Homo sapiens OTP (Homeobox protein orthopedia)

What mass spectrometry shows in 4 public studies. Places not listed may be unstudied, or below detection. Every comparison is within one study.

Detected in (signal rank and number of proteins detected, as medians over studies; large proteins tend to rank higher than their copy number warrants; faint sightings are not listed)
AGS cells	#94 of 5200 (2 studies, 87 to 100)
iPSC-derived dopaminergic neurons	#1200 of 8800 (1 study)

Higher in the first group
14 days of differentiation (PBS) vs undifferentiated, in human neural stem cells differentiated in culture for 14 days vs human neural stem cells in culture: quantified only in PBS (n=3)